# Fibronectin type III domain containing 3a (Fndc3a) in Rattus norvegicus

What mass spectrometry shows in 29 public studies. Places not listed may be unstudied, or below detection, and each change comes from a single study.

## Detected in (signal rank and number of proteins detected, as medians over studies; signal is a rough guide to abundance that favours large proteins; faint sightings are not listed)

* neurointermediate lobe of pituitary: rank 1200 of 7400 (2 studies)
* submandibular gland: rank 1500 of 4700 (1 study)
* cultured neuronal cells: rank 1800 of 6300 (1 study)
* heart: rank 2200 of 5500 (2 studies, 350 to 4100)
* bone marrow mesenchymal stromal cells: rank 2700 of 7300 (1 study)
* liver: rank 2000 of 3500 (3 studies, 1900 to 2100)
* Sertoli cells: rank 2400 of 4400 (1 study)
* INS-1E cells: rank 3800 of 10000 (1 study)
* spermatids: rank 2600 of 4200 (1 study)
* R28 cells: rank 2600 of 4200 (1 study)
* heart left ventricle: rank 2300 of 3400 (1 study)
* PC12 cells: rank 2500 of 3600 (1 study)
* hippocampus: rank 4000 of 8500 (2 studies, 3200 to 4800)
* heart primordium: rank 4000 of 7200 (1 study)
* nucleus accumbens: rank 3200 of 4600 (1 study)
* kidney: rank 4200 of 7600 (2 studies, 4000 to 4500)
* NR8383 cells: rank 3800 of 6000 (1 study)
* frontal cortex: rank 4100 of 6700 (1 study)
* cardiomyocytes: rank 3700 of 5500 (1 study)
* glomerulus: rank 4100 of 6200 (1 study)
* primitive heart tube: rank 4400 of 7100 (1 study)
* spinal cord: rank 4500 of 6900 (2 studies, 4400 to 4500)

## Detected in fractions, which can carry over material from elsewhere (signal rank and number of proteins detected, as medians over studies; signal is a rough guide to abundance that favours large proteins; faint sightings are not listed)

* INS-1E cells, membranes: rank 1800 of 9300 (1 study)
* L6 myoblasts, membranes: rank 1900 of 6200 (1 study)

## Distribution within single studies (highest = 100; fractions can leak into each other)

* fractions of INS-1E cells: membranes 100, whole 36, nucleus 19

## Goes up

* pregnancy (day 18 of gestation) vs non-pregnant [liver of adult female Wistar rats]: 1.8× (n=7)
* Tbx18 transduction vs GFP transduction [neonatal rat ventricular myocytes in culture]: 1.5× (n=5)

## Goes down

* angiotumoroid (tumor cells plus microvascular fragments) vs tumor cell spheroid [angiotumoroids of primary rat breast tumor cells co-cultured with adipose-derived microvascular fragments in low-attachment culture vs spheroids of primary rat breast tumor cells grown in low-attachment culture]: 2.4× (n=4)
* 3 days of differentiation vs undifferentiated myoblasts [membrane-enriched fraction of rat L6 myoblast cell line differentiated into myotubes]: 1.5× (n=3)
* 7-day myotubes vs undifferentiated myoblasts [membrane-enriched fraction of rat L6 myoblast cell line differentiated into myotubes]: 1.6× (n=3)

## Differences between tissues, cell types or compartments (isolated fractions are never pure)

* membrane fraction vs total lysate [Rattus norvegicus INS-1E cells]: 2.3× higher (n=3)
* nucleus vs total lysate [Rattus norvegicus INS-1E cells]: 2× lower (n=3)